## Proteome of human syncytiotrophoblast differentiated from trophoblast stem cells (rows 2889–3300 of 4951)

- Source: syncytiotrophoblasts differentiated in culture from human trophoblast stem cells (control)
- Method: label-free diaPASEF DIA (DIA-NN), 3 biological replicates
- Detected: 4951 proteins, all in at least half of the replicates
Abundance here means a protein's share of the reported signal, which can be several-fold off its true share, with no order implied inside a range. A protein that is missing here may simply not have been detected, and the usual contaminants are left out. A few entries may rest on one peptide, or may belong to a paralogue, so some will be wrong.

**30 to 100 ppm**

| gene | protein |
| --- | --- |
| ABCB5/ABCB6 | ATP-binding cassette sub-family B member 5 |
| ABHD16A | Phosphatidylserine lipase ABHD16A |
| ABHD5 | 1-acylglycerol-3-phosphate O-acyltransferase ABHD5 |
| ABTB2 | Ankyrin repeat and BTB/POZ domain-containing protein 2 |
| ACAA1 | 3-ketoacyl-CoA thiolase, peroxisomal |
| ACACB/ACACA | Acetyl-CoA carboxylase 2 |
| AGPAT1 | 1-acyl-sn-glycerol-3-phosphate acyltransferase alpha |
| AGPAT5 | 1-acyl-sn-glycerol-3-phosphate acyltransferase epsilon |
| AK6 | Adenylate kinase isoenzyme 6 |
| ALDH3A2 | Aldehyde dehydrogenase family 3 member A2 |
| ALDOC | Fructose-bisphosphate aldolase C |
| ALG3 | Dol-P-Man:Man(5)GlcNAc(2)-PP-Dol alpha-1,3-mannosyltransferase |
| ALG6 | Dolichyl pyrophosphate Man9GlcNAc2 alpha-1,3-glucosyltransferase |
| ALG8 | Dolichyl pyrophosphate Glc1Man9GlcNAc2 alpha-1,3-glucosyltransferase |
| AMDHD2 | N-acetylglucosamine-6-phosphate deacetylase |
| AMPD3 | AMP deaminase 3 |
| ANKFY1 | Rabankyrin-5 |
| ANXA8/ANXA8L1 | Annexin A8 |
| ARFGAP3 | ADP-ribosylation factor GTPase-activating protein 3 |
| ARFGEF1 | Brefeldin A-inhibited guanine nucleotide-exchange protein 1 |
| ARHGAP27 | Rho GTPase-activating protein 27 |
| ARHGEF16 | Rho guanine nucleotide exchange factor 16 |
| ARHGEF2 | Rho guanine nucleotide exchange factor 2 |
| ARHGEF7 | Rho guanine nucleotide exchange factor 7 |
| ARID1A | AT-rich interactive domain-containing protein 1A |
| ARL5B/ARL5A | ADP-ribosylation factor-like protein 5B |
| ASH2L | Set1/Ash2 histone methyltransferase complex subunit ASH2 |
| ASPSCR1 | Tether containing UBX domain for GLUT4 |
| ATG12 | Ubiquitin-like protein ATG12 |
| ATG4B | Cysteine protease ATG4B |
| ATG5 | Autophagy protein 5 |
| ATP5PF | ATP synthase peripheral stalk subunit F6, mitochondrial |
| ATRAID | All-trans retinoic acid-induced differentiation factor |
| ATXN10 | Ataxin-10 |
| B3GAT3 | Galactosylgalactosylxylosylprotein 3-beta-glucuronosyltransferase 3 |
| BAZ1A | Bromodomain adjacent to zinc finger domain protein 1A |
| BCL7B/BCL7A/BCL7C | B-cell CLL/lymphoma 7 protein family member B |
| BCR | Breakpoint cluster region protein |
| BCS1L | Mitochondrial chaperone BCS1 |
| BET1 | BET1 homolog |
| BET1L | BET1-like protein |
| BIN1/AMPH/BIN2 | Myc box-dependent-interacting protein 1 |
| BRCC3 | Lys-63-specific deubiquitinase BRCC36 |
| BRD4/BRD2/BRD3 | Bromodomain-containing protein 4 |
| BSDC1 | BSD domain-containing protein 1 |
| C1GALT1C1 | C1GALT1-specific chaperone 1 |
| CALB1/CALB2 | Calbindin |
| CAMK2D | Calcium/calmodulin-dependent protein kinase type II subunit delta |
| CASTOR1 | Cytosolic arginine sensor for mTORC1 subunit 1 |
| CCDC22 | Coiled-coil domain-containing protein 22 |
| CCDC51 | Mitochondrial potassium channel |
| CCDC93 | Coiled-coil domain-containing protein 93 |
| CCNK | Cyclin-K |
| CD276 | CD276 antigen |
| CD320 | CD320 antigen |
| CD81 | CD81 antigen |
| CDC123 | Translation initiation factor eIF2 assembly protein |
| CDC34 | Ubiquitin-conjugating enzyme E2 R1 |
| CDC73 | Parafibromin |
| CEBPZ | CCAAT/enhancer-binding protein zeta |
| CFDP1 | Craniofacial development protein 1 |
| CGN | Cingulin |
| CHLSN | Protein cholesin |
| CHMP2B | Charged multivesicular body protein 2b |
| CIAO1 | Probable cytosolic iron-sulfur protein assembly protein CIAO1 |
| CIRBP | Cold-inducible RNA-binding protein |
| CISD1 | CDGSH iron-sulfur domain-containing protein 1 |
| CLCC1 | Chloride channel CLIC-like protein 1 |
| CLDND1 | Claudin domain-containing protein 1 |
| CLN3 | Battenin |
| CMC2 | COX assembly mitochondrial protein 2 homolog |
| CMTR1 | Cap-specific mRNA (nucleoside-2'-O-)-methyltransferase 1 |
| CNEP1R1 | Nuclear envelope phosphatase-regulatory subunit 1 |
| CNOT9 | CCR4-NOT transcription complex subunit 9 |
| COG3 | Conserved oligomeric Golgi complex subunit 3 |
| COG5 | Conserved oligomeric Golgi complex subunit 5 |
| COG6 | Conserved oligomeric Golgi complex subunit 6 |
| COMMD2 | COMM domain-containing protein 2 |
| COPS7A | COP9 signalosome complex subunit 7a |
| COPS8 | COP9 signalosome complex subunit 8 |
| CORO7 | Coronin-7 |
| CPM | Carboxypeptidase M |
| CPSF1 | Cleavage and polyadenylation specificity factor subunit 1 |
| CPT2 | Carnitine O-palmitoyltransferase 2, mitochondrial |
| CRLF3 | Cytokine receptor-like factor 3 |
| CSNK1D/CSNK1E | Casein kinase I isoform delta |
| CTDNEP1 | CTD nuclear envelope phosphatase 1 |
| CUSTOS | Protein CUSTOS |
| CYSTM1 | Cysteine-rich and transmembrane domain-containing protein 1 |
| DBN1 | Drebrin |
| DCUN1D1 | DCN1-like protein 1 |
| DDX20 | Probable ATP-dependent RNA helicase DDX20 |
| DDX24 | ATP-dependent RNA helicase DDX24 |
| DDX41 | Probable ATP-dependent RNA helicase DDX41 |
| DDX54 | ATP-dependent RNA helicase DDX54 |
| DHRS1 | Dehydrogenase/reductase SDR family member 1 |
| DHX38 | Pre-mRNA-splicing factor ATP-dependent RNA helicase PRP16 |
| DIP2A/DIP2B | Disco-interacting protein 2 homolog A |
| DLG5 | Disks large homolog 5 |
| DNAJB6/DNAJB2/DNAJB8 | DnaJ homolog subfamily B member 6 |
| DNAJC13 | DnaJ homolog subfamily C member 13 |
| DNPEP | Aspartyl aminopeptidase |
| DPYSL3/DPYSL2 | Dihydropyrimidinase-related protein 3 |
| DUSP9 | Dual specificity protein phosphatase 9 |
| ECE1 | Endothelin-converting enzyme 1 |
| EEFSEC | Selenocysteine-specific elongation factor |
| EFCAB3 | EF-hand calcium-binding domain-containing protein 3 |
| ELOVL1 | Very long chain fatty acid elongase 1 |
| EMC4 | ER membrane protein complex subunit 4 |
| EPHB4 | Ephrin type-B receptor 4 |
| ERI1 | 3'-5' exoribonuclease 1 |
| ERLEC1 | Endoplasmic reticulum lectin 1 |
| ETFA | Electron transfer flavoprotein subunit alpha, mitochondrial |
| ETFB | Electron transfer flavoprotein subunit beta |
| ETFDH | Electron transfer flavoprotein-ubiquinone oxidoreductase, mitochondrial |
| EXOC2 | Exocyst complex component 2 |
| EXOSC1 | Exosome complex component CSL4 |
| EXOSC2 | Exosome complex component RRP4 |
| EXOSC6 | Exosome complex component MTR3 |
| FADS1 | Acyl-CoA (8-3)-desaturase |
| FADS3 | Fatty acid desaturase 3 |
| FAF1 | FAS-associated factor 1 |
| FAH | Fumarylacetoacetase |
| FAHD1 | Oxaloacetate tautomerase FAHD1, mitochondrial |
| FAM184A | Protein FAM184A |
| FAM83G | Protein FAM83G |
| FAM98A | Protein FAM98A |
| FASTKD2 | FAST kinase domain-containing protein 2, mitochondrial |
| FBLIM1 | Filamin-binding LIM protein 1 |
| FHL3 | Four and a half LIM domains protein 3 |
| FLAD1 | FAD synthase |
| FMNL2 | Formin-like protein 2 |
| FNBP1 | Formin-binding protein 1 |
| FOXK1 | Forkhead box protein K1 |
| FSD1 | Fibronectin type III and SPRY domain-containing protein 1 |
| FTH1 | Ferritin heavy chain |
| FTSJ3 | pre-rRNA 2'-O-ribose RNA methyltransferase FTSJ3 |
| FUCA2 | Plasma alpha-L-fucosidase |
| FUNDC2 | FUN14 domain-containing protein 2 |
| FXR2 | RNA-binding protein FXR2 |
| GABARAPL1 | Gamma-aminobutyric acid receptor-associated protein-like 1 |
| GABARAPL2 | Gamma-aminobutyric acid receptor-associated protein-like 2 |
| GABPA | GA-binding protein alpha chain |
| GALNT1 | Polypeptide N-acetylgalactosaminyltransferase 1 |
| GATAD2A | Transcriptional repressor p66-alpha |
| GBE1 | 1,4-alpha-glucan-branching enzyme |
| GCA | Grancalcin |
| GEMIN5 | Gem-associated protein 5 |
| GGA1 | ADP-ribosylation factor-binding protein GGA1 |
| GGCT | Gamma-glutamylcyclotransferase |
| GLMN | Glomulin |
| GLYR1 | Cytokine-like nuclear factor N-PAC |
| GNAL/GNAS | Guanine nucleotide-binding protein G(olf) subunit alpha |
| GNB1L | Guanine nucleotide-binding protein subunit beta-like protein 1 |
| GNL3L | Guanine nucleotide-binding protein-like 3-like protein |
| GOLGA3 | Golgin subfamily A member 3 |
| GOLM1 | Golgi membrane protein 1 |
| GPAA1 | GPI-anchor transamidase component GPAA1 |
| GPD2 | Glycerol-3-phosphate dehydrogenase, mitochondrial |
| GRAMD2B | GRAM domain-containing protein 2B |
| GRN | Progranulin |
| GRWD1 | Glutamate-rich WD repeat-containing protein 1 |
| GSKIP | GSK3B-interacting protein |
| GSTZ1 | Maleylacetoacetate isomerase |
| GTF2B | Transcription initiation factor IIB |
| GTF3C1 | General transcription factor 3C polypeptide 1 |
| HARS2 | Histidine--tRNA ligase, mitochondrial |
| HBS1L | HBS1-like protein |
| HEATR3 | HEAT repeat-containing protein 3 |
| HERPUD1 | Homocysteine-responsive endoplasmic reticulum-resident ubiquitin-like domain member 1 protein |
| HPRT1 | Hypoxanthine-guanine phosphoribosyltransferase |
| HSF1 | Heat shock factor protein 1 |
| HTATSF1 | 17S U2 SnRNP complex component HTATSF1 |
| IFNGR1 | Interferon gamma receptor 1 |
| IGSF3 | Immunoglobulin superfamily member 3 |
| IK | Protein Red |
| INTS11 | Integrator complex subunit 11 |
| IRF3 | Interferon regulatory factor 3 |
| ITGB5 | Integrin beta-5 |
| ITPK1 | Inositol-tetrakisphosphate 1-kinase |
| JPT1 | Jupiter microtubule associated homolog 1 |
| KPNA1 | Importin subunit alpha-5 |
| KSR1 | Kinase suppressor of Ras 1 |
| L1CAM | Neural cell adhesion molecule L1 |
| LAMTOR1 | Ragulator complex protein LAMTOR1 |
| LAMTOR2 | Ragulator complex protein LAMTOR2 |
| LANCL2 | LanC-like protein 2 |
| LARP7 | La-related protein 7 |
| LIN7A/LIN7C | Protein lin-7 homolog A |
| LMAN2L | VIP36-like protein |
| LRRC1 | Leucine-rich repeat-containing protein 1 |
| LRRC57 | Leucine-rich repeat-containing protein 57 |
| LSM14A | Protein LSM14 homolog A |
| LUZP1 | Leucine zipper protein 1 |
| LYAR | Cell growth-regulating nucleolar protein |
| LYRM2 | LYR motif-containing protein 2 |
| MAD1L1 | Mitotic spindle assembly checkpoint protein MAD1 |
| MAP4K4/MINK1/TNIK | Mitogen-activated protein kinase kinase kinase kinase 4 |
| MARCHF5 | E3 ubiquitin-protein ligase MARCHF5 |
| MARK2 | Serine/threonine-protein kinase MARK2 |
| MB21D2 | Nucleotidyltransferase MB21D2 |
| ME2 | NAD-dependent malic enzyme, mitochondrial |
| MEST | Mesoderm-specific transcript homolog protein |
| METTL1 | tRNA (guanine-N(7)-)-methyltransferase |
| MFAP1 | Microfibrillar-associated protein 1 |
| MFSD1 | Lysosomal dipeptide transporter MFSD1 |
| MGAT4A | Alpha-1,3-mannosyl-glycoprotein 4-beta-N-acetylglucosaminyltransferase A |
| MICAL1 | [F-actin]-monooxygenase MICAL1 |
| MMP2 | 72 kDa type IV collagenase |
| MMS19 | MMS19 nucleotide excision repair protein homolog |
| MRE11 | Double-strand break repair protein MRE11 |
| MRPL15 | Large ribosomal subunit protein uL15m |
| MRPL3 | Large ribosomal subunit protein uL3m |
| MRPL50 | Large ribosomal subunit protein mL50 |
| MRPL51 | Large ribosomal subunit protein mL51 |
| MRPS9 | Small ribosomal subunit protein uS9m |
| MSH2 | DNA mismatch repair protein Msh2 |
| MSH6 | DNA mismatch repair protein Msh6 |
| MSI2 | RNA-binding protein Musashi homolog 2 |
| MSTO1 | Protein misato homolog 1 |
| MT-CYB | Cytochrome b |
| MTA3 | Metastasis-associated protein MTA3 |
| MTDH | Protein LYRIC |
| MTHFD2 | Bifunctional methylenetetrahydrofolate dehydrogenase/cyclohydrolase, mitochondrial |
| MTM1 | Myotubularin |
| MTPN | Myotrophin |
| MTX2 | Metaxin-2 |
| MUC15 | Mucin-15 |
| MYO9A/MYO9B | Unconventional myosin-IXa |
| MYO9B | Unconventional myosin-IXb |
| NADSYN1 | Glutamine-dependent NAD(+) synthetase |
| NAXE | NAD(P)H-hydrate epimerase |
| NBN | Nibrin |
| NDRG1 | Protein NDRG1 |
| NDUFA12 | NADH dehydrogenase [ubiquinone] 1 alpha subcomplex subunit 12 |
| NDUFA3 | NADH dehydrogenase [ubiquinone] 1 alpha subcomplex subunit 3 |
| NDUFAF1 | Complex I intermediate-associated protein 30, mitochondrial |
| NDUFB5 | NADH dehydrogenase [ubiquinone] 1 beta subcomplex subunit 5, mitochondrial |
| NDUFS8 | NADH dehydrogenase [ubiquinone] iron-sulfur protein 8, mitochondrial |
| NECAP2 | Adaptin ear-binding coat-associated protein 2 |
| NELFB | Negative elongation factor B |
| NEMF | Ribosome quality control complex subunit NEMF |
| NF1 | Neurofibromin |
| NMD3 | 60S ribosomal export protein NMD3 |
| NME3 | Nucleoside diphosphate kinase 3 |
| NOL11 | Nucleolar protein 11 |
| NOP10 | H/ACA ribonucleoprotein complex subunit 3 |
| NRBP1 | Nuclear receptor-binding protein |
| NT5DC1 | 5'-nucleotidase domain-containing protein 1 |
| NT5DC3 | 5'-nucleotidase domain-containing protein 3 |
| NTPCR | Cancer-related nucleoside-triphosphatase |
| NUMA1 | Nuclear mitotic apparatus protein 1 |
| NUP43 | Nucleoporin Nup43 |
| NUP62 | Nuclear pore glycoprotein p62 |
| NUS1 | Dehydrodolichyl diphosphate synthase complex subunit NUS1 |
| NXT2/NXT1 | NTF2-related export protein 2 |
| OAF | Out at first protein homolog |
| OGFOD1 | Prolyl 3-hydroxylase OGFOD1 |
| OS9 | Protein OS-9 |
| OSBPL9 | Oxysterol-binding protein-related protein 9 |
| OTUB2 | Ubiquitin thioesterase OTUB2 |
| P2RX4 | P2X purinoceptor 4 |
| PACSIN1/PACSIN2 | Protein kinase C and casein kinase substrate in neurons protein 1 |
| PALM2AKAP2 | PALM2-AKAP2 fusion protein |
| PARD6B | Partitioning defective 6 homolog beta |
| PARN | Poly(A)-specific ribonuclease PARN |
| PAXX | Protein PAXX |
| PCCB | Propionyl-CoA carboxylase beta chain, mitochondrial |
| PDPR | Pyruvate dehydrogenase phosphatase regulatory subunit, mitochondrial |
| PEX13 | Peroxisomal membrane protein PEX13 |
| PFKFB2/PFKFB1/PFKFB3/… | 6-phosphofructo-2-kinase/fructose-2,6-bisphosphatase 2 |
| PIGS | GPI-anchor transamidase component PIGS |
| PIGT | GPI-anchor transamidase component PIGT |
| PIK3R1 | Phosphatidylinositol 3-kinase regulatory subunit alpha |
| PIN4 | Peptidyl-prolyl cis-trans isomerase NIMA-interacting 4 |
| PISD | Phosphatidylserine decarboxylase proenzyme, mitochondrial |
| PKP1 | Plakophilin-1 |
| PLBD1 | Phospholipase B-like 1 |
| PLBD2 | Putative phospholipase B-like 2 |
| PLOD2 | Procollagen-lysine,2-oxoglutarate 5-dioxygenase 2 |
| PLRG1 | Pleiotropic regulator 1 |
| PML | Protein PML |
| PNN | Pinin |
| POGLUT2 | Protein O-glucosyltransferase 2 |
| PPP2R1B | Serine/threonine-protein phosphatase 2A 65 kDa regulatory subunit A beta isoform |
| PPP4R2 | Serine/threonine-protein phosphatase 4 regulatory subunit 2 |
| PPP6R3 | Serine/threonine-protein phosphatase 6 regulatory subunit 3 |
| PRKAA1 | 5'-AMP-activated protein kinase catalytic subunit alpha-1 |
| PRKAB1 | 5'-AMP-activated protein kinase subunit beta-1 |
| PRKCD | Protein kinase C delta type |
| PRKCZ | Protein kinase C zeta type |
| PRKRA | Interferon-inducible double-stranded RNA-dependent protein kinase activator A |
| PRPF38A | Pre-mRNA-splicing factor 38A |
| PRPSAP2 | Phosphoribosyl pyrophosphate synthase-associated protein 2 |
| PSPH | Phosphoserine phosphatase |
| PTGES2 | Prostaglandin E synthase 2 |
| PTPN12 | Tyrosine-protein phosphatase non-receptor type 12 |
| PTPN6 | Tyrosine-protein phosphatase non-receptor type 6 |
| PTPRM | Receptor-type tyrosine-protein phosphatase mu |
| PTRH2 | Peptidyl-tRNA hydrolase 2, mitochondrial |
| PURB | Transcriptional regulator protein Pur-beta |
| PVR | Poliovirus receptor |
| PWP1 | Periodic tryptophan protein 1 homolog |
| PXN | Paxillin |
| PYCR2 | Pyrroline-5-carboxylate reductase 2 |
| QTRT1 | Queuine tRNA-ribosyltransferase catalytic subunit 1 |
| RAB4A | Ras-related protein Rab-4A |
| RABGAP1 | Rab GTPase-activating protein 1 |
| RAP2C | Ras-related protein Rap-2c |
| RAVER1 | Ribonucleoprotein PTB-binding 1 |
| RBM34 | RNA-binding protein 34 |
| RBM7 | RNA-binding protein 7 |
| RDH14 | Retinol dehydrogenase 14 |
| REEP6 | Receptor expression-enhancing protein 6 |
| RHOT2 | Mitochondrial Rho GTPase 2 |
| RMDN1 | Regulator of microtubule dynamics protein 1 |
| RMDN3 | Regulator of microtubule dynamics protein 3 |
| ROCK1 | Rho-associated protein kinase 1 |
| RPE/RPEL1 | Ribulose-phosphate 3-epimerase |
| RPL26L1 | Ribosomal protein uL24-like |
| RPP38 | Ribonuclease P protein subunit p38 |
| RPS6KA4 | Ribosomal protein S6 kinase alpha-4 |
| RUFY1 | RUN and FYVE domain-containing protein 1 |
| SBNO1 | Protein strawberry notch homolog 1 |
| SCO2 | Protein SCO2 homolog, mitochondrial |
| SDCBP | Syntenin-1 |
| SELENOK | Selenoprotein K |
| SEMA4C | Semaphorin-4C |
| SETD7 | Histone-lysine N-methyltransferase SETD7 |
| SF3B4 | Splicing factor 3B subunit 4 |
| SF3B6 | Splicing factor 3B subunit 6 |
| SFT2D3 | Vesicle transport protein SFT2C |
| SGPL1 | Sphingosine-1-phosphate lyase 1 |
| SH2D4A | SH2 domain-containing protein 4A |
| SH3PXD2B | SH3 and PX domain-containing protein 2B |
| SIK3 | Serine/threonine-protein kinase SIK3 |
| SIN3A | Paired amphipathic helix protein Sin3a |
| SKIC2 | Superkiller complex protein 2 |
| SKIC3 | Superkiller complex protein 3 |
| SLAIN2 | SLAIN motif-containing protein 2 |
| SLC1A3 | Excitatory amino acid transporter 1 |
| SLC52A2 | Solute carrier family 52, riboflavin transporter, member 2 |
| SMC3 | Structural maintenance of chromosomes protein 3 |
| SMC4 | Structural maintenance of chromosomes protein 4 |
| SMIM12 | Small integral membrane protein 12 |
| SMURF1 | E3 ubiquitin-protein ligase SMURF1 |
| SMYD5 | Protein-lysine N-trimethyltransferase SMYD5 |
| SNF8 | Vacuolar-sorting protein SNF8 |
| SNX18 | Sorting nexin-18 |
| SPG21 | Maspardin |
| SPPL2A | Signal peptide peptidase-like 2A |
| SSU72 | RNA polymerase II subunit A C-terminal domain phosphatase SSU72 |
| STAM2 | Signal transducing adapter molecule 2 |
| STX8 | Syntaxin-8 |
| SUPT4H1 | Transcription elongation factor SPT4 |
| TATDN1 | Deoxyribonuclease TATDN1 |
| TAX1BP3 | Tax1-binding protein 3 |
| TBC1D17 | TBC1 domain family member 17 |
| TBCE | Tubulin-specific chaperone E |
| TBK1 | Serine/threonine-protein kinase TBK1 |
| TBL1X/TBL1Y/TBL1XR1 | F-box-like/WD repeat-containing protein TBL1X |
| TEX30 | Testis-expressed protein 30 |
| TFPI2 | Tissue factor pathway inhibitor 2 |
| TGFBR2 | TGF-beta receptor type-2 |
| THOC2 | THO complex subunit 2 |
| TIMM22 | Mitochondrial import inner membrane translocase subunit Tim22 |
| TMED3 | Transmembrane emp24 domain-containing protein 3 |
| TMEM147 | BOS complex subunit TMEM147 |
| TMEM40 | Transmembrane protein 40 |
| TMF1 | TATA element modulatory factor |
| TMTC3 | Protein O-mannosyl-transferase TMTC3 |
| TOR1A | Torsin-1A |
| TP53RK | EKC/KEOPS complex subunit TP53RK |
| TRAPPC1 | Trafficking protein particle complex subunit 1 |
| TRAPPC2L | Trafficking protein particle complex subunit 2-like protein |
| TRAPPC4 | Trafficking protein particle complex subunit 4 |
| TRAPPC6B | Trafficking protein particle complex subunit 6B |
| TRMT112 | Multifunctional methyltransferase subunit TRM112-like protein |
| TRMT2A | tRNA (uracil-5-)-methyltransferase homolog A |
| TSPAN14 | Tetraspanin-14 |
| TTC27 | Tetratricopeptide repeat protein 27 |
| TTC7B | Tetratricopeptide repeat protein 7B |
| TUBA1C | Tubulin alpha-1C chain |
| TUFT1 | Tuftelin |
| UBE2R2 | Ubiquitin-conjugating enzyme E2 R2 |
| UBLCP1 | Ubiquitin-like domain-containing CTD phosphatase 1 |
| UBR1 | E3 ubiquitin-protein ligase UBR1 |
| UBR5 | E3 ubiquitin-protein ligase UBR5 |
| UROD | Uroporphyrinogen decarboxylase |
| USP16 | Ubiquitin carboxyl-terminal hydrolase 16 |
| USP47 | Ubiquitin carboxyl-terminal hydrolase 47 |
| VAV2 | Guanine nucleotide exchange factor VAV2 |
| VGLL1 | Transcription cofactor vestigial-like protein 1 |
| VPS18 | Vacuolar protein sorting-associated protein 18 homolog |
| VPS33A | Vacuolar protein sorting-associated protein 33A |
| VPS33B | Vacuolar protein sorting-associated protein 33B |
| VPS52 | Vacuolar protein sorting-associated protein 52 homolog |
| VRK1 | Serine/threonine-protein kinase VRK1 |
| WDR45 | WD repeat domain phosphoinositide-interacting protein 4 |
| WDR5 | WD repeat-containing protein 5 |
| WDR6 | tRNA (34-2'-O)-methyltransferase regulator WDR6 |
| WNK4/WNK1/WNK2 | Serine/threonine-protein kinase WNK4 |
| WNT3A | Protein Wnt-3a |
| WWP2/ITCH/WWP1 | NEDD4-like E3 ubiquitin-protein ligase WWP2 |
| XRCC1 | DNA repair protein XRCC1 |
| YIPF1 | Protein YIPF1 |
| ZBTB10 | Zinc finger and BTB domain-containing protein 10 |
| ZC3HAV1 | Zinc finger CCCH-type antiviral protein 1 |
| ZCCHC8 | Zinc finger CCHC domain-containing protein 8 |
| ZDHHC20 | Palmitoyltransferase ZDHHC20 |
| ZFAND6 | AN1-type zinc finger protein 6 |
| ZNF622 | Cytoplasmic 60S subunit biogenesis factor ZNF622 |